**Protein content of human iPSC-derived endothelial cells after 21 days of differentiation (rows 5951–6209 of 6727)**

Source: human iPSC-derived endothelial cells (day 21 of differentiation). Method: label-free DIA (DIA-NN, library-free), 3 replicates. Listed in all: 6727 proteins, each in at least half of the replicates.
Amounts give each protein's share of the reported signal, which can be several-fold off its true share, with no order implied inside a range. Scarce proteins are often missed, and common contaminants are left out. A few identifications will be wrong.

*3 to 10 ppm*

| symbol | name |
| --- | --- |
| ADSS1 | Adenylosuccinate synthetase isozyme 1 |
| AMMECR1 | Nuclear protein AMMECR1 |
| ANGEL2 | Protein angel homolog 2 |
| ANXA8/ANXA8L1 | Annexin A8 |
| ARL2BP | ADP-ribosylation factor-like protein 2-binding protein |
| B9D2 | B9 domain-containing protein 2 |
| BANP | Protein BANP |
| BRCA2 | Breast cancer type 2 susceptibility protein |
| C1QTNF6 | Complement C1q tumor necrosis factor-related protein 6 |
| CHD8 | Chromodomain-helicase-DNA-binding protein 8 |
| CLEC16A | Protein CLEC16A |
| COP1 | E3 ubiquitin-protein ligase COP1 |
| CPNE5 | Copine-5 |
| CRADD | Death domain-containing protein CRADD |
| CXADR | Coxsackievirus and adenovirus receptor |
| DAPK1 | Death-associated protein kinase 1 |
| DIP2C | Disco-interacting protein 2 homolog C |
| ELF2 | ETS-related transcription factor Elf-2 |
| ENOSF1 | Mitochondrial enolase superfamily member 1 |
| EYA3 | Protein phosphatase EYA3 |
| FAT4 | Protocadherin Fat 4 |
| GGA3 | ADP-ribosylation factor-binding protein GGA3 |
| GTPBP3 | 5-taurinomethyluridine-[tRNA] synthase subunit GTPB3, mitochondrial |
| HMBOX1 | Homeobox-containing protein 1 |
| HSPA12A | Heat shock 70 kDa protein 12A |
| IBTK | Inhibitor of Bruton tyrosine kinase |
| IFIH1 | Interferon-induced helicase C domain-containing protein 1 |
| IGSF8 | Immunoglobulin superfamily member 8 |
| ISCA1 | Iron-sulfur cluster assembly 1 homolog, mitochondrial |
| KDM5A | Lysine-specific demethylase 5A |
| KIF13A/KIF13B | Kinesin-like protein KIF13A |
| KLHDC2 | Kelch domain-containing protein 2 |
| KLHL8 | Kelch-like protein 8 |
| L1CAM | Neural cell adhesion molecule L1 |
| LRRC8D | Volume-regulated anion channel subunit LRRC8D |
| LRRC8E | Volume-regulated anion channel subunit LRRC8E |
| LSM7 | U6 snRNA-associated Sm-like protein LSm7 |
| MAGI1 | Membrane-associated guanylate kinase, WW and PDZ domain-containing protein 1 |
| MAP2 | Microtubule-associated protein 2 |
| METAP1D | Methionine aminopeptidase 1D, mitochondrial |
| MRPL54 | Large ribosomal subunit protein mL54 |
| MTFR1 | Mitochondrial fission regulator 1 |
| NECTIN3 | Nectin-3 |
| NLGN2 | Neuroligin-2 |
| NUDT14 | Uridine diphosphate glucose pyrophosphatase NUDT14 |
| OPHN1 | Oligophrenin-1 |
| PARP16 | Protein mono-ADP-ribosyltransferase PARP16 |
| PHAF1 | Phagosome assembly factor 1 |
| PIBF1 | Progesterone-induced-blocking factor 1 |
| PKP2 | Plakophilin-2 |
| PNPO | Pyridoxine-5'-phosphate oxidase |
| PORCN | Protein-serine O-palmitoleoyltransferase porcupine |
| PPP1R11 | E3 ubiquitin-protein ligase PPP1R11 |
| PSTPIP2 | Proline-serine-threonine phosphatase-interacting protein 2 |
| PWWP3A | PWWP domain-containing DNA repair factor 3A |
| RABGGTB | Geranylgeranyl transferase type-2 subunit beta |
| RBM47 | RNA-binding protein 47 |
| RIN3 | Ras and Rab interactor 3 |
| SLC25A51 | Mitochondrial nicotinamide adenine dinucleotide transporter SLC25A51 |
| SLC45A4 | Solute carrier family 45 member 4 |
| SLC5A6 | Sodium-dependent multivitamin transporter |
| TGIF1 | Homeobox protein TGIF1 |
| TMEM41B | Transmembrane protein 41B |
| TPD52L1 | Tumor protein D53 |
| TRPC4 | Short transient receptor potential channel 4 |
| TTI1 | TELO2-interacting protein 1 homolog |
| UBTD2/UBTD1 | Ubiquitin domain-containing protein 2 |
| UPRT | Uracil phosphoribosyltransferase homolog |
| WDR54 | WD repeat-containing protein 54 |
| WDR81 | WD repeat-containing protein 81 |
| ZMYM1 | Zinc finger MYM-type protein 1 |
| ZNF609 | Zinc finger protein 609 |

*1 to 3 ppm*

| gene | description |
| --- | --- |
| AEBP2 | Zinc finger protein AEBP2 |
| AHDC1 | Transcription factor Gibbin |
| ALKBH6 | Probable RNA/DNA demethylase ALKBH6 |
| ALKBH7 | Alpha-ketoglutarate-dependent dioxygenase alkB homolog 7, mitochondrial |
| AMBRA1 | Activating molecule in BECN1-regulated autophagy protein 1 |
| ARHGAP23 | Rho GTPase-activating protein 23 |
| ASXL2 | Putative Polycomb group protein ASXL2 |
| ATG2A | Autophagy-related protein 2 homolog A |
| ATP2A3 | Sarcoplasmic/endoplasmic reticulum calcium ATPase 3 |
| ATP8B2 | Phospholipid-transporting ATPase ID |
| ATRIP | ATR-interacting protein |
| B3GNT2 | N-acetyllactosaminide beta-1,3-N-acetylglucosaminyltransferase 2 |
| BAIAP2L1 | BAR/IMD domain-containing adapter protein 2-like 1 |
| BICD1 | Protein bicaudal D homolog 1 |
| BRD8 | Bromodomain-containing protein 8 |
| BRWD1 | Bromodomain and WD repeat-containing protein 1 |
| BUD13 | BUD13 homolog |
| CCDC59 | Thyroid transcription factor 1-associated protein 26 |
| CCND3 | G1/S-specific cyclin-D3 |
| CCSER2 | Serine-rich coiled-coil domain-containing protein 2 |
| CDK8 | Cyclin-dependent kinase 8 |
| CEP76 | Centrosomal protein of 76 kDa |
| CERS6 | Ceramide synthase 6 |
| CIR1 | Corepressor interacting with RBPJ 1 |
| CLTB | Clathrin light chain B |
| CNNM3 | Metal transporter CNNM3 |
| COMMD7 | COMM domain-containing protein 7 |
| COQ9 | Ubiquinone biosynthesis protein COQ9, mitochondrial |
| CSNK1G2 | Casein kinase I isoform gamma-2 |
| CSNK1G3 | Casein kinase I isoform gamma-3 |
| DDA1 | DET1- and DDB1-associated protein 1 |
| DDX60 | Probable ATP-dependent RNA helicase DDX60 |
| DENND4A | C-myc promoter-binding protein |
| DEPDC5 | GATOR1 complex protein DEPDC5 |
| DESI2 | Deubiquitinase DESI2 |
| DOHH | Deoxyhypusine hydroxylase |
| DPH6 | Diphthine--ammonia ligase |
| DTD2 | D-aminoacyl-tRNA deacylase 2 |
| DUS1L | tRNA-dihydrouridine(16/17) synthase [NAD(P)(+)]-like |
| DYNC2H1 | Cytoplasmic dynein 2 heavy chain 1 |
| EEF1AKMT2 | EEF1A lysine methyltransferase 2 |
| EIF2AK3 | Eukaryotic translation initiation factor 2-alpha kinase 3 |
| ELF1 | ETS-related transcription factor Elf-1 |
| EPCAM | Epithelial cell adhesion molecule |
| ERCC6 | DNA excision repair protein ERCC-6 |
| EVI5L | EVI5-like protein |
| FAM234A | Protein FAM234A |
| FAM53C | Protein FAM53C |
| FBXO11 | F-box only protein 11 |
| FBXO28 | F-box only protein 28 |
| FBXO3 | F-box only protein 3 |
| FRK | Tyrosine-protein kinase FRK |
| GDPD5 | Glycerophosphodiester phosphodiesterase domain-containing protein 5 |
| GLS2 | Glutaminase liver isoform, mitochondrial |
| GMPR | GMP reductase 1 |
| GPATCH1 | G patch domain-containing protein 1 |
| GPNMB | Transmembrane glycoprotein NMB |
| HECTD4 | Probable E3 ubiquitin-protein ligase HECTD4 |
| HMG20B | SWI/SNF-related matrix-associated actin-dependent regulator of chromatin subfamily E member 1-related |
| HNRNPCL3/HNRNPCL1/HNRNPCL4 | Heterogeneous nuclear ribonucleoprotein C-like 3 |
| HOMER1 | Homer protein homolog 1 |
| HPN | Serine protease hepsin |
| HSD17B8 | (3R)-3-hydroxyacyl-CoA dehydrogenase |
| HYI | Putative hydroxypyruvate isomerase |
| ICE2 | Little elongation complex subunit 2 |
| ICOSLG | ICOS ligand |
| IL1RAP | Interleukin-1 receptor accessory protein |
| INO80E | INO80 complex subunit E |
| IRF2 | Interferon regulatory factor 2 |
| IRF9 | Interferon regulatory factor 9 |
| JADE3 | Protein Jade-3 |
| JMJD7 | Bifunctional peptidase and (3S)-lysyl hydroxylase JMJD7 |
| KBTBD7 | Kelch repeat and BTB domain-containing protein 7 |
| KDM4B | Lysine-specific demethylase 4B |
| KIAA0930 | Uncharacterized protein KIAA0930 |
| KIF23 | Kinesin-like protein KIF23 |
| KLHDC3 | Kelch domain-containing protein 3 |
| KSR1 | Kinase suppressor of Ras 1 |
| LCN2 | Neutrophil gelatinase-associated lipocalin |
| LIN7A/LIN7C | Protein lin-7 homolog A |
| LLGL2 | LLGL scribble cell polarity complex component 2 |
| LMBR1 | Limb region 1 protein homolog |
| LRP12 | Low-density lipoprotein receptor-related protein 12 |
| LRP5 | Low-density lipoprotein receptor-related protein 5 |
| LRRC28 | Leucine-rich repeat-containing protein 28 |
| LYRM4 | LYR motif-containing protein 4 |
| LYVE1 | Lymphatic vessel endothelial hyaluronic acid receptor 1 |
| MALSU1 | Mitochondrial assembly of ribosomal large subunit protein 1 |
| MEIS3P1/MEIS3P2/MEIS3 | Putative homeobox protein Meis3-like 1 |
| METTL22 | Methyltransferase-like protein 22 |
| MFSD1 | Lysosomal dipeptide transporter MFSD1 |
| MFSD14A | Hippocampus abundant transcript 1 protein |
| MFSD8 | Major facilitator superfamily domain-containing protein 8 |
| MOXD1 | DBH-like monooxygenase protein 1 |
| MSL1 | Male-specific lethal 1 homolog |
| MTMR3 | Phosphatidylinositol-3,5-bisphosphate 3-phosphatase MTMR3 |
| MTRR | Methionine synthase reductase |
| NCAPH | Condensin complex subunit 2 |
| NCS1 | Neuronal calcium sensor 1 |
| NEGR1 | Neuronal growth regulator 1 |
| NFIB/NFIA | Nuclear factor 1 B-type |
| NFRKB | Nuclear factor related to kappa-B-binding protein |
| NLGN4X | Neuroligin-4, X-linked |
| NR1H2 | Oxysterols receptor LXR-beta |
| NRCAM | Neuronal cell adhesion molecule |
| NRK | Nik-related protein kinase |
| NSD3 | Histone-lysine N-methyltransferase NSD3 |
| ORMDL2/ORMDL1 | ORM1-like protein 2 |
| PACSIN1 | Protein kinase C and casein kinase substrate in neurons protein 1 |
| PAQR3 | Progestin and adipoQ receptor family member 3 |
| PAXIP1 | PAX-interacting protein 1 |
| PCDHGA10 | Protocadherin gamma-A10 |
| PDE3A | cGMP-inhibited 3',5'-cyclic phosphodiesterase 3A |
| PDK3 | [Pyruvate dehydrogenase (acetyl-transferring)] kinase isozyme 3, mitochondrial |
| PEX13 | Peroxisomal membrane protein PEX13 |
| PHF10 | PHD finger protein 10 |
| PIAS2 | E3 SUMO-protein ligase PIAS2 |
| PIGA | Phosphatidylinositol N-acetylglucosaminyltransferase subunit A |
| PIK3CD | Phosphatidylinositol 4,5-bisphosphate 3-kinase catalytic subunit delta isoform |
| PIP5K1A | Phosphatidylinositol 4-phosphate 5-kinase type-1 alpha |
| PITPNM1 | Membrane-associated phosphatidylinositol transfer protein 1 |
| PJA2/PJA1 | E3 ubiquitin-protein ligase Praja-2 |
| PLEKHJ1 | Pleckstrin homology domain-containing family J member 1 |
| PMS1 | PMS1 protein homolog 1 |
| POGK | Pogo transposable element with KRAB domain |
| POLA1 | DNA polymerase alpha catalytic subunit |
| PPP1R37 | Protein phosphatase 1 regulatory subunit 37 |
| PRKD3 | Serine/threonine-protein kinase D3 |
| PRNP | Major prion protein |
| PRR12 | Proline-rich protein 12 |
| QSER1 | Glutamine and serine-rich protein 1 |
| RACGAP1 | Rac GTPase-activating protein 1 |
| RBPMS2 | RNA-binding protein with multiple splicing 2 |
| RCCD1 | RCC1 domain-containing protein 1 |
| RFNG | Beta-1,3-N-acetylglucosaminyltransferase radical fringe |
| RHBDD3 | Rhomboid domain-containing protein 3 |
| RHOBTB3 | Rho-related BTB domain-containing protein 3 |
| RNF34 | E3 ubiquitin-protein ligase RNF34 |
| RPS6KA1 | Ribosomal protein S6 kinase alpha-1 |
| S100A14 | Protein S100-A14 |
| S100A8 | Protein S100-A8 |
| S1PR3 | Sphingosine 1-phosphate receptor 3 |
| SEMA5A/SEMA5B | Semaphorin-5A |
| SENP2 | Sentrin-specific protease 2 |
| SGCB | Beta-sarcoglycan |
| SGF29 | SAGA-associated factor 29 |
| SH3TC1 | SH3 domain and tetratricopeptide repeat-containing protein 1 |
| SHE | SH2 domain-containing adapter protein E |
| SIMC1 | SUMO-interacting motif-containing protein 1 |
| SLC29A3 | Equilibrative nucleoside transporter 3 |
| SLC4A8/SLC4A10/SLC4A7 | Electroneutral sodium bicarbonate exchanger 1 |
| SMAD5 | Mothers against decapentaplegic homolog 5 |
| SMG5 | Nonsense-mediated mRNA decay factor SMG5 |
| SMURF1 | E3 ubiquitin-protein ligase SMURF1 |
| SPIRE1 | Protein spire homolog 1 |
| ST6GALNAC4 | Alpha-N-acetyl-neuraminyl-2,3-beta-galactosyl-1,3-N-acetyl-galactosaminide alpha-2,6-sialyltransferase |
| SURF2 | Surfeit locus protein 2 |
| SZT2 | KICSTOR complex protein SZT2 |
| TAF11 | Transcription initiation factor TFIID subunit 11 |
| TBC1D9 | TBC1 domain family member 9 |
| TBCK | TBC domain-containing protein kinase-like protein |
| TCF12 | Transcription factor 12 |
| TCP11L1 | T-complex protein 11-like protein 1 |
| TMCC1 | Transmembrane and coiled-coil domains protein 1 |
| TMEM237 | Transmembrane protein 237 |
| TPX2 | Targeting protein for Xklp2 |
| TRAF4 | TNF receptor-associated factor 4 |
| TSEN15 | tRNA-splicing endonuclease subunit Sen15 |
| TSEN54 | tRNA-splicing endonuclease subunit Sen54 |
| TTC39C | Tetratricopeptide repeat protein 39C |
| TTC9 | Tetratricopeptide repeat protein 9A |
| TTF1 | Transcription termination factor 1 |
| TWNK | Twinkle mtDNA helicase |
| UBE3B | Ubiquitin-protein ligase E3B |
| USP42 | Ubiquitin carboxyl-terminal hydrolase 42 |
| USP53 | Ubiquitin carboxyl-terminal hydrolase 53 |
| WDR19 | WD repeat-containing protein 19 |
| WDR73 | Integrator complex assembly factor WDR73 |
| WFIKKN2 | WAP, Kazal, immunoglobulin, Kunitz and NTR domain-containing protein 2 |
| ZBTB2 | Zinc finger and BTB domain-containing protein 2 |
| ZNF131 | Zinc finger protein 131 |
| ZNF462 | Zinc finger protein 462 |
| ZNF516 | Zinc finger protein 516 |
| ZNF593 | Zinc finger protein 593 |
| ZNF627 | Zinc finger protein 627 |
| ZNF668 | Zinc finger protein 668 |
| ZNF687 | Zinc finger protein 687 |